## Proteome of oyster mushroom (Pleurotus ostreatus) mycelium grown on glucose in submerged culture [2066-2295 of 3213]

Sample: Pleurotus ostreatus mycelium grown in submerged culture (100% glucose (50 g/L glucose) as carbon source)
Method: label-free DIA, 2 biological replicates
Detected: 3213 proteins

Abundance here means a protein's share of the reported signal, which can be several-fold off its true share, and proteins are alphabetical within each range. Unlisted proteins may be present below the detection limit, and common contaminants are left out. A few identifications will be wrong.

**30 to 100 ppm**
ATP18 – ATP18 subunit of the mitochondrial F1F0 ATP synthase
MDE1 – Methylthioribulose-1-phosphate dehydratase
MDM10 – Mitochondrial distribution and morphology protein 10
OPT9 – OPT superfamily
PLEOSDRAFT_1008060 – Myosin motor domain-containing protein
PLEOSDRAFT_1013631 – RRM domain-containing protein
PLEOSDRAFT_1027785 – C2H2-type domain-containing protein
PLEOSDRAFT_1031417 – SAM_MT_RSMB_NOP domain-containing protein
PLEOSDRAFT_1031556 – Glycosyltransferase family 90 protein
PLEOSDRAFT_1032418 – Endonuclease
PLEOSDRAFT_1032973 – DNA replication licensing factor MCM4
PLEOSDRAFT_1033113 – MADS-box domain-containing protein
PLEOSDRAFT_1033138 – AB hydrolase-1 domain-containing protein
PLEOSDRAFT_1034023 – Aldo_ket_red domain-containing protein
PLEOSDRAFT_1035754 – Xylan 1,4-beta-xylosidase
PLEOSDRAFT_1035796 – Carbohydrate-binding module family 13 protein
PLEOSDRAFT_1036554 – VHS domain-containing protein
PLEOSDRAFT_1036613 – ArAE_2_N domain-containing protein
PLEOSDRAFT_1036789 – Abhydrolase_3 domain-containing protein
PLEOSDRAFT_1037029 – Translin
PLEOSDRAFT_1037550 – HCP-like protein
PLEOSDRAFT_1037954 – S-adenosyl-L-methionine-dependent methyltransferase
PLEOSDRAFT_1037995 – Macro domain-containing protein
PLEOSDRAFT_1038445 – ANAPC4_WD40 domain-containing protein
PLEOSDRAFT_1038734 – Regulator of G protein signaling superfamily
PLEOSDRAFT_1039283 – Translational machinery component
PLEOSDRAFT_1039368 – Glucocorticoid receptor-like (DNA-binding domain)
PLEOSDRAFT_1039571 – AP complex subunit sigma
PLEOSDRAFT_1040003 – MBOAT-domain-containing protein
PLEOSDRAFT_1040099 – Glycoside hydrolase family 92 protein
PLEOSDRAFT_1040192 – N1221-domain-containing protein
PLEOSDRAFT_1040246 – GTP cyclohydrolase 1
PLEOSDRAFT_1041369 – PALP domain-containing protein
PLEOSDRAFT_1041521 – Lysophospholipase
PLEOSDRAFT_1042388 – ABC transporter permease
PLEOSDRAFT_1042660 – RanBD1 domain-containing protein
PLEOSDRAFT_1044428 – Ribosomal_L5_C domain-containing protein
PLEOSDRAFT_1044677 – Pet127-domain-containing protein
PLEOSDRAFT_1045021 – U-box domain-containing protein
PLEOSDRAFT_1045884 – Mitofilin
PLEOSDRAFT_1045992 – Phenylacetyl-CoA ligase
PLEOSDRAFT_1046408 – DUF427-domain-containing protein
PLEOSDRAFT_1046963 – NADH:ubiquinone oxidoreductase kD subunit
PLEOSDRAFT_1047050 – Maf-like protein
PLEOSDRAFT_1047763 – GMC_OxRdtase_N domain-containing protein
PLEOSDRAFT_1049583 – Amidohydro-rel domain-containing protein
PLEOSDRAFT_1051183 – E3 ubiquitin-protein ligase listerin
PLEOSDRAFT_1052722 – PLCXc domain-containing protein
PLEOSDRAFT_1052895 – OPA3-domain-containing protein
PLEOSDRAFT_1053527 – UBC core domain-containing protein
PLEOSDRAFT_1054660 – Glycosyltransferase family 15 protein
PLEOSDRAFT_1055031 – ARF/SAR superfamily
PLEOSDRAFT_1055182 – P-loop containing nucleoside triphosphate hydrolase protein
PLEOSDRAFT_1055475 – Fe2OG dioxygenase domain-containing protein
PLEOSDRAFT_1055998 – pH-response regulator protein palC
PLEOSDRAFT_1056761 – Cytochrome b5 heme-binding domain-containing protein
PLEOSDRAFT_1057387 – Transmembrane proteins 14C-domain-containing protein
PLEOSDRAFT_1057992 – Septin-type G domain-containing protein
PLEOSDRAFT_1058123 – Protein kinase domain-containing protein
PLEOSDRAFT_1058132 – Peptidase A1 domain-containing protein
PLEOSDRAFT_1059064 – Lupus La protein
PLEOSDRAFT_1060298 – Glycosyltransferase family 15 protein
PLEOSDRAFT_1060308 – Aldedh domain-containing protein
PLEOSDRAFT_1060372 – 50S ribosomal protein L24
PLEOSDRAFT_1060439 – Plus3 domain-containing protein
PLEOSDRAFT_1061094 – Ribonucloprotein
PLEOSDRAFT_1061328 – WD_REPEATS_REGION domain-containing protein
PLEOSDRAFT_1062388 – Oxysterol-binding protein
PLEOSDRAFT_1062448 – Cytochrome P450
PLEOSDRAFT_1062802 – GST N-terminal domain-containing protein
PLEOSDRAFT_1063308 – 30S ribosomal protein S15
PLEOSDRAFT_1063814 – Mitochondrial fission process protein 1
PLEOSDRAFT_1063820 – Elongator complex protein 2
PLEOSDRAFT_1064266 – DNA-directed RNA polymerase subunit
PLEOSDRAFT_1064420 – 1-acyl-sn-glycerol-3-phosphate acyltransferase
PLEOSDRAFT_1064481 – Lid2 complex component lid2
PLEOSDRAFT_1064681 – PlsC domain-containing protein
PLEOSDRAFT_1064697 – Zn(2)-C6 fungal-type domain-containing protein
PLEOSDRAFT_1064990 – Carbamoyl-phosphate synthase (glutamine-hydrolyzing)
PLEOSDRAFT_1065310 – Protein CBP3, mitochondrial
PLEOSDRAFT_1066088 – 60S ribosomal protein L3
PLEOSDRAFT_1066654 – VWFA domain-containing protein
PLEOSDRAFT_1067310 – 6PF2K domain-containing protein
PLEOSDRAFT_1067532 – Actin-like ATPase domain-containing protein
PLEOSDRAFT_1067912 – Glycoside hydrolase family 18 protein
PLEOSDRAFT_1068976 – Chromatin modification-related protein EAF3
PLEOSDRAFT_1073431 – N-acetyltransferase domain-containing protein
PLEOSDRAFT_1073475 – Nuclear cap-binding protein subunit 2
PLEOSDRAFT_1073749 – Alpha N-terminal protein methyltransferase 1
PLEOSDRAFT_1074412 – PLP-dependent transferase
PLEOSDRAFT_1075035 – DEAD-domain-containing protein
PLEOSDRAFT_1075928 – RRM domain-containing protein
PLEOSDRAFT_1077368 – COesterase domain-containing protein
PLEOSDRAFT_1077745 – Arylamine N-acetyltransferase
PLEOSDRAFT_1077757 – PX domain-containing protein
PLEOSDRAFT_1077873 – HECT-type E3 ubiquitin transferase
PLEOSDRAFT_1078201 – Fe2OG dioxygenase domain-containing protein
PLEOSDRAFT_1078398 – AP complex subunit sigma
PLEOSDRAFT_1078986 – Protein kinase domain-containing protein
PLEOSDRAFT_1079493 – ATP-dependent RNA helicase DOB1
PLEOSDRAFT_1081613 – Glycoside hydrolase family 3 protein
PLEOSDRAFT_1083263 – DNA damage-inducible protein 1
PLEOSDRAFT_1085502 – Heme peroxidase
PLEOSDRAFT_1085758 – Kinase-like protein
PLEOSDRAFT_1086136 – ER membrane protein complex subunit 1
PLEOSDRAFT_1086325 – LCCL domain-containing protein
PLEOSDRAFT_1087941 – LigB domain-containing protein
PLEOSDRAFT_1088579 – Ribosomal protein S16
PLEOSDRAFT_1088934 – Sod_Fe_C domain-containing protein
PLEOSDRAFT_1089616 – Polysaccharide lyase family 14 protein
PLEOSDRAFT_1089888 – Peptidase A1 domain-containing protein
PLEOSDRAFT_1089926 – Rcd1-domain-containing protein
PLEOSDRAFT_1089950 – RNA helicase
PLEOSDRAFT_1090172 – Usp domain-containing protein
PLEOSDRAFT_1090316 – NADH-ubiquinone oxidoreductase subunit
PLEOSDRAFT_1090576 – SRP9-21 domain-containing protein
PLEOSDRAFT_1091190 – Protein YOP1
PLEOSDRAFT_1091418 – Phenylalanine--tRNA ligase
PLEOSDRAFT_1092752 – BHLH domain-containing protein
PLEOSDRAFT_1093010 – PPM-type phosphatase domain-containing protein
PLEOSDRAFT_1093287 – Putative NUZM, NADH-ubiquinone oxidoreductase 21.3 kDa subunit
PLEOSDRAFT_1093472 – Protein transport protein BOS1
PLEOSDRAFT_1093637 – Peptide hydrolase
PLEOSDRAFT_1093786 – Glutamine-dependent NAD(+) synthetase
PLEOSDRAFT_1093851 – DNA_LIGASE_A3 domain-containing protein
PLEOSDRAFT_1094526 – Protein farnesyltransferase subunit beta
PLEOSDRAFT_1095772 – Phosphopantothenate-cysteine ligase
PLEOSDRAFT_1095973 – Transcription factor
PLEOSDRAFT_1096735 – Ferritin-like domain-containing protein
PLEOSDRAFT_1097140 – Peptide hydrolase
PLEOSDRAFT_1097711 – WD_REPEATS_REGION domain-containing protein
PLEOSDRAFT_1098012 – Anti-silencing function protein 1
PLEOSDRAFT_1098358 – F-box domain-containing protein
PLEOSDRAFT_1098711 – Hydroxymethylglutaryl-CoA lyase
PLEOSDRAFT_1099030 – HABP4_PAI-RBP1 domain-containing protein
PLEOSDRAFT_1099229 – AP complex subunit beta
PLEOSDRAFT_1099434 – Trafficking protein particle complex subunit BET3
PLEOSDRAFT_1100467 – Sec20-domain-containing protein
PLEOSDRAFT_1101978 – 37S ribosomal protein S25, mitochondrial
PLEOSDRAFT_1102219 – Lysophospholipase NTE1
PLEOSDRAFT_1102691 – CVNH domain-containing protein
PLEOSDRAFT_1103687 – RWD domain-containing protein
PLEOSDRAFT_1104224 – Vps53_N domain-containing protein
PLEOSDRAFT_1104877 – Protein RER1
PLEOSDRAFT_1105392 – Lipase_3 domain-containing protein
PLEOSDRAFT_1105714 – Ribosomal RNA-processing protein 4
PLEOSDRAFT_1106304 – COBW domain-containing protein 1
PLEOSDRAFT_1107535 – Calcofluor white hypersensitive protein
PLEOSDRAFT_1109702 – Protection of telomeres protein 1
PLEOSDRAFT_1110163 – Robl_LC7 domain-containing protein
PLEOSDRAFT_1110413 – LSM14 domain-containing protein
PLEOSDRAFT_1110459 – Pre-mRNA-splicing ATP-dependent RNA helicase PRP28
PLEOSDRAFT_1110502 – UPF0057-domain-containing protein
PLEOSDRAFT_1110627 – UPF0187-domain-containing protein
PLEOSDRAFT_1110684 – PhoD domain-containing protein
PLEOSDRAFT_1110870 – FAD/NAD(P)-binding domain-containing protein
PLEOSDRAFT_1111274 – DIOX_N domain-containing protein
PLEOSDRAFT_1111692 – Golgi SNAP receptor complex member 1
PLEOSDRAFT_1112118 – Integral membrane protein
PLEOSDRAFT_1112316 – CUPID domain-containing protein
PLEOSDRAFT_1112903 – Zn(2)-C6 fungal-type domain-containing protein
PLEOSDRAFT_1112906 – Nuclear polyadenylated RNA-binding protein NAB2
PLEOSDRAFT_1113153 – Serine/threonine-protein kinase TOR
PLEOSDRAFT_1113181 – Carn_acyltransf domain-containing protein
PLEOSDRAFT_1113199 – FAD_binding_3 domain-containing protein
PLEOSDRAFT_1113788 – Metacaspase-1
PLEOSDRAFT_1113794 – GPI anchored protein
PLEOSDRAFT_1113795 – Citrate synthase
PLEOSDRAFT_1113946 – Carbohydrate-binding module family 13 protein
PLEOSDRAFT_1114009 – Thioredoxin domain-containing protein
PLEOSDRAFT_1114133 – SurE domain-containing protein
PLEOSDRAFT_1114746 – Nuclear pore complex protein
PLEOSDRAFT_155703 – Membrane-associated proteins in eicosanoid and glutathione metabolism
PLEOSDRAFT_158438 – Isoleucine--tRNA ligase
PLEOSDRAFT_160581 – TPR_MLP1_2 domain-containing protein
PLEOSDRAFT_160953 – Tubulin beta chain
PLEOSDRAFT_163038 – Concanavalin A-like lectin/glucanase
PLEOSDRAFT_164904 – NmrA domain-containing protein
PLEOSDRAFT_164929 – Mucoidy inhibitor A
PLEOSDRAFT_170780 – Pkinase_fungal domain-containing protein
PLEOSDRAFT_172952 – PA14 domain-containing protein
PLEOSDRAFT_174270 – Carbohydrate-binding module family 48 protein
PLEOSDRAFT_176501 – PAT1 domain-containing protein
PLEOSDRAFT_20709 – Nup54 domain-containing protein
PLEOSDRAFT_21709 – Prephenate/arogenate dehydrogenase domain-containing protein
PLEOSDRAFT_22669 – Mitogen-activated protein kinase
PLEOSDRAFT_25490 – Actin-related protein
PLEOSDRAFT_30410 – Aminotran_5 domain-containing protein
PLEOSDRAFT_32618 – Golgi reassembly stacking protein
PLEOSDRAFT_33932 – Vacuolar protein sorting-associated protein 27
PLEOSDRAFT_34675 – Cytochrome P450
PLEOSDRAFT_37862 – Serine/threonine-protein phosphatase 2A activator
PLEOSDRAFT_39892 – YCII domain-containing protein
PLEOSDRAFT_40936 – Mitochondrial K+-H+ exchange-related-domain-containing protein
PLEOSDRAFT_41292 – ThuA domain-containing protein
PLEOSDRAFT_42379 – Phospholipid scramblase
PLEOSDRAFT_49569 – Pep3_Vps18 domain-containing protein
PLEOSDRAFT_52581 – P-loop containing nucleoside triphosphate hydrolase protein
PLEOSDRAFT_52666 – Ubiquitin carboxyl-terminal hydrolase
PLEOSDRAFT_60781 – Nucleoporin_C domain-containing protein
PLEOSDRAFT_61209 – CP-type G domain-containing protein
ZIP2 – ZIP superfamily

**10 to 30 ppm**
LACC3 – Multi-copper oxidase superfamily
MRI1 – Methylthioribose-1-phosphate isomerase
PLEOSDRAFT_1034051 – Brix domain-containing protein
PLEOSDRAFT_1034442 – Cytochrome P450
PLEOSDRAFT_1034967 – BTB_2 domain-containing protein
PLEOSDRAFT_1036229 – Peptidylprolyl isomerase
PLEOSDRAFT_1037639 – 37S ribosomal protein S35, mitochondrial
PLEOSDRAFT_1037809 – D-ser_dehydrat domain-containing protein
PLEOSDRAFT_1039986 – S4 RNA-binding domain-containing protein
PLEOSDRAFT_1040572 – Autophagy_act_C domain-containing protein
PLEOSDRAFT_1040728 – SEC7 domain-containing protein
PLEOSDRAFT_1047154 – Pre-mRNA-splicing factor CWC2
PLEOSDRAFT_1054663 – J domain-containing protein
PLEOSDRAFT_1073335 – SNF2 family N-terminal domain-containing protein
PLEOSDRAFT_1074628 – Xylosidase/arabinosidase
PLEOSDRAFT_1077992 – MPN domain-containing protein
PLEOSDRAFT_1078540 – Beta-xylanase
PLEOSDRAFT_1088985 – IF-2B-domain-containing protein
PLEOSDRAFT_1093294 – Acetyl-CoA synthetase-like protein
PLEOSDRAFT_1099145 – DNA polymerase phi-domain-containing protein
PLEOSDRAFT_1111972 – Thioredoxin domain-containing protein
PLEOSDRAFT_1112540 – Bms1-type G domain-containing protein
PLEOSDRAFT_1113446 – Arrestin_N domain-containing protein
PLEOSDRAFT_23994 – Acid phosphatase
PLEOSDRAFT_24230 – Arf-GAP domain-containing protein
PLEOSDRAFT_39205 – Riboflavin kinase
PLEOSDRAFT_49295 – DnaJ-domain-containing protein
PLEOSDRAFT_61074 – GYF domain-containing protein